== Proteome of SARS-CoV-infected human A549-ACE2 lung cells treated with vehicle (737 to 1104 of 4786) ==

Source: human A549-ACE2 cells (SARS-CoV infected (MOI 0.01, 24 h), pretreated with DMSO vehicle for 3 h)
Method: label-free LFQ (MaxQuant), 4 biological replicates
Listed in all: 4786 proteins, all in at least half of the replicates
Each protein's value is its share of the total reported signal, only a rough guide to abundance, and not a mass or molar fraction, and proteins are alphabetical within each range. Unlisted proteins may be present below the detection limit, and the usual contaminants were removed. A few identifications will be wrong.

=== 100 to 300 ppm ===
ABCC1 [P33527]
ABCF1 [Q8NE71]
ABCF2 [Q9UG63]
ACAA2 [P42765]
ACACA [Q13085]
ACAT2 [Q9BWD1]
ACIN1 [Q9UKV3]
ACOT1/ACOT2 [Q86TX2]
ACP1 [P24666]
ACTR2 [P61160]
ADH5 [P11766]
ADK [P55263]
AFDN [P55196]
AFG3L2 [Q9Y4W6]
AGFG1 [P52594]
AGPS [O00116]
AIMP1 [Q12904]
AIMP2 [Q13155]
AK2 [P54819]
ALDH1B1 [P30837]
ALDH3A2 [P51648]
ALDH9A1 [P49189]
ANP32B [Q92688]
API5 [Q9BZZ5]
ARHGAP1 [Q07960]
ARPC1B [O15143]
ARPC2 [O15144]
ARPC3 [O15145]
ARPC5 [O15511]
ASNS [P08243]
ATP2B1 [P20020]
ATP5F1C [P36542]
ATP5F1D [P30049]
ATP5MG [O75964]
ATP5PB [P24539]
ATP5PO [P48047]
ATP6V1B2 [P21281]
ATP6V1C1 [P21283]
BAG2 [O95816]
BAZ1A [Q9NRL2]
BAZ1B [Q9UIG0]
BCLAF1 [Q9NYF8]
BOLA2 [Q9H3K6]
CALD1 [Q05682]
CAPN1 [P07384]
CAPZA2 [P47755]
CARS1 [P49589]
CBX5 [P45973]
CCAR1 [Q8IX12]
CD63 [P08962]
CD99 [P14209]
CDC37 [Q16543]
CDV3 [Q9UKY7]
CFL2 [Q9Y281]
CHCHD3 [Q9NX63]
CHD4 [Q14839]
CHMP4B [Q9H444]
CHORDC1 [Q9UHD1]
CIAPIN1 [Q6FI81]
CLIC4 [Q9Y696]
CLINT1 [Q14677]
CLIP1 [P30622]
CLPTM1 [O96005]
CLUH [O75153]
CNN2 [Q99439]
COPB2 [P35606]
COPE [O14579]
CORO1B [Q9BR76]
COX5B [P10606]
COX6B1 [P14854]
COX6C [P09669]
CPSF2 [Q9P2I0]
CRIP2 [P52943]
CROCC [Q5TZA2]
CTDP1 [Q9Y5B0]
CTPS1 [P17812]
CUL4B [Q13620]
DARS1 [P14868]
DARS2 [Q6PI48]
DBNL [Q9UJU6]
DCTN2 [Q13561]
DCTPP1 [Q9H773]
DDOST [P39656]
DDX42 [Q86XP3]
DDX6 [P26196]
DECR1 [Q16698]
DEK [P35659]
DHCR7 [Q9UBM7]
DLAT [P10515]
DNAJB1 [P25685]
DNAJC7 [Q99615]
DTYMK [P23919]
DYNC1I2 [Q13409]
DYNC1LI1 [Q9Y6G9]
ECI1 [P42126]
ECPAS [Q5VYK3]
EDF1 [O60869]
EEA1 [Q15075]
EEF1A2 [Q05639]
EGFR [P00533]
EHD2 [Q9NZN4]
EIF1AX [P47813]
EIF2A [Q9BY44]
EIF2AK2 [P19525]
EIF3H [O15372]
EIF3I [Q13347]
EIF3J [O75822]
EIF3M [Q7L2H7]
EIF4A3 [P38919]
EIF4E [P06730]
EIF5B [O60841]
ELOB [Q15370]
ELOC [Q15369]
EMD [P50402]
EML4 [Q9HC35]
ENO2 [P09104]
EPS8L2 [Q9H6S3]
ERLIN2 [O94905]
ERO1A [Q96HE7]
ESYT1 [Q9BSJ8]
FAM120A [Q9NZB2]
FARSA [Q9Y285]
FARSB [Q9NSD9]
FKBP3 [Q00688]
FLII [Q13045]
FMC1/LUC7L2 [Q96HJ9]
FTSJ3 [Q8IY81]
FUBP3 [Q96I24]
FUS [P35637]
G3BP2 [Q9UN86]
GFM1 [Q96RP9]
GLG1 [Q92896]
GLO1 [Q04760]
GLOD4 [Q9HC38]
GLS [O94925]
GNAI1 [P63096]
GOLGB1 [Q14789]
GPRC5A [Q8NFJ5]
GRHPR [Q9UBQ7]
H1-0 [P07305]
H1-10 [Q92522]
HCFC1 [P51610]
HEATR1 [Q9H583]
HEXB [P07686]
HM13 [Q8TCT9]
HMGN1 [P05114]
HP1BP3 [Q5SSJ5]
HPGD [P15428]
HSDL2 [Q6YN16]
HSPA2 [P54652]
HTATIP2 [Q9BUP3]
IDE [P14735]
IDH3B [O43837]
IGF2R [P11717]
IMUP [Q9GZP8]
IPO4 [Q8TEX9]
ITGA3 [P26006]
ITGAV [P06756]
ITPA [Q9BY32]
JPT2 [Q9H910]
KIFC1 [Q9BW19]
KLC1 [Q07866]
KPNA4 [O00629]
LACTB2 [Q53H82]
LAMA5 [O15230]
LAMB1 [P07942]
LAMC1 [P11047]
LAMP1 [P11279]
LAMP2 [P13473]
LARP1 [Q6PKG0]
LGALS3 [P17931]
LMAN2 [Q12907]
MAGED2 [Q9UNF1]
MAGOHB/MAGOH [Q96A72]
MAP2K2 [P36507]
MAVS [Q7Z434]
MCM5 [P33992]
MESD [Q14696]
MGST1 [P10620]
MGST3 [O14880]
MLEC [Q14165]
MRPL11 [Q9Y3B7]
MRPL12 [P52815]
MSH2 [P43246]
MT-CO2 [P00403]
MT2A/MT1G [P02795]
MTDH [Q86UE4]
MTPN [P58546]
MTUS1 [Q9ULD2]
MUC5B [Q9HC84]
MYBBP1A [Q9BQG0]
MYO1B [O43795]
NAA50 [Q9GZZ1]
NANS [Q9NR45]
NAPA [P54920]
NCAPH [Q15003]
NDUFA4 [O00483]
NDUFS3 [O75489]
NLN [Q9BYT8]
NMT1 [P30419]
NOMO2/NOMO3 [Q5JPE7]
NOP56 [O00567]
NOP58 [Q9Y2X3]
NSDHL [Q15738]
NSF [P46459]
NUCB1 [Q02818]
NUDT21 [O43809]
NUDT5 [Q9UKK9]
NUP214 [P35658]
NUP93 [Q8N1F7]
NUP98 [P52948]
NUTF2 [P61970]
OAS3 [Q9Y6K5]
OAT [P04181]
PABPC4 [Q13310]
PABPN1 [Q86U42]
PACSIN2 [Q9UNF0]
PAFAH1B3 [Q15102]
PAK2 [Q13177]
PBK [Q96KB5]
PC [P11498]
PCBD1 [P61457]
PCMT1 [P22061]
PCNP [Q8WW12]
PDAP1 [Q13442]
PDCD11 [Q14690]
PDCD5 [O14737]
PFDN1 [O60925]
PFDN2 [Q9UHV9]
PFDN6 [O15212]
PFKM [P08237]
PFN2 [P35080]
PGLS [O95336]
PGRMC2 [O15173]
PHGDH [O43175]
PIR [O00625]
PITRM1 [Q5JRX3]
PLAA [Q9Y263]
PLOD2 [O00469]
PLP2 [Q04941]
PLS1 [Q14651]
PMM2 [O15305]
PNN [Q9H307]
PNP [P00491]
PNPT1 [Q8TCS8]
POLR2A [P24928]
PPA2 [Q9H2U2]
PPID [Q08752]
PPP1R9A [Q9ULJ8]
PPP2R2A [P63151]
PRPF6 [O94906]
PRPS1 [P60891]
PRRC2C [Q9Y520]
PSIP1 [O75475]
PSMB2 [P49721]
PSMB3 [P49720]
PSMB7 [Q99436]
PSMD12 [O00232]
PSMD14 [O00487]
PSMD3 [O43242]
PSMD6 [Q15008]
PSMD7 [P51665]
PSMD8 [P48556]
PSME3 [P61289]
PTPA [Q15257]
PYGL [P06737]
RAB14 [P61106]
RAB2A [P61019]
RAB4A [P20338]
RAB6A [P20340]
RABGGTA [Q92696]
RAC1/RAC3 [P63000]
RAD50 [Q92878]
RBM3 [P98179]
RBM39 [Q14498]
RBM4 [Q9BWF3]
RCC1 [P18754]
RNF213 [Q63HN8]
ROCK2 [O75116]
RPL21 [P46778]
RPL27 [P61353]
RPL36AL [Q969Q0]
RPL38 [P63173]
RPN2 [P04844]
RPS23 [P62266]
RPS24 [P62847]
RPS6KA3 [P51812]
RRM1 [P23921]
S100A16 [Q96FQ6]
SAR1A [Q9NR31]
SARNP [P82979]
SARS1 [P49591]
SCD [O00767]
SCP2 [P22307]
SCRN1 [Q12765]
SDCBP [O00560]
SEC13 [P55735]
SEC16A [O15027]
SEC31A [O94979]
SEC61B [P60468]
SEPTIN11 [Q9NVA2]
SEPTIN2 [Q15019]
SERPINB6 [P35237]
SF3A3 [Q12874]
SFXN1 [Q9H9B4]
SKP1 [P63208]
SLC25A13 [Q9UJS0]
SLC25A24 [Q6NUK1]
SLC2A1 [P11166]
SLIRP [Q9GZT3]
SMARCA5 [O60264]
SMC3 [Q9UQE7]
SMS [P52788]
SNRPA1 [P09661]
SNRPB/SNRPN [P14678]
SNRPB2 [P08579]
SNRPC [P09234]
SNU13 [P55769]
SPAG9 [O60271]
SRC [P12931]
SRI [P30626]
SRP54 [P61011]
SRPRB [Q9Y5M8]
SRSF7 [Q16629]
STAU1 [O95793]
STOM [P27105]
SUB1 [P53999]
SUCLA2 [Q9P2R7]
SUCLG1 [P53597]
SUGT1 [Q9Y2Z0]
SULT1A4/SULT1A3 [P0DMN0]
TARDBP [Q13148]
TFG [Q92734]
TIMM50 [Q3ZCQ8]
TMED10 [P49755]
TMOD3 [Q9NYL9]
TMX1 [Q9H3N1]
TOP2A [P11388]
TOP2B [Q02880]
TOR1AIP1 [Q5JTV8]
TP53I3 [Q53FA7]
TPM2 [P07951]
TRA2B [P62995]
TRIM25 [Q14258]
TRMT112 [Q9UI30]
TUBA4A [P68366]
TWF1 [Q12792]
UBAP2L [Q14157]
UBE2D2/UBE2D3 [P62837]
UBE2M [P61081]
UBQLN1 [Q9UMX0]
UFM1 [P61960]
UGGT1 [Q9NYU2]
UNC45A [Q9H3U1]
UPF1 [Q92900]
UQCRQ [O14949]
USO1 [O60763]
USP7 [Q93009]
USP9X [Q93008]
VAPB [O95292]
VASP [P50552]
VBP1 [P61758]
VDAC3 [Q9Y277]
WARS1 [P23381]
XYLT1 [Q86Y38]
ZFR [Q96KR1]
ZNF207 [O43670]
ZYX [Q15942]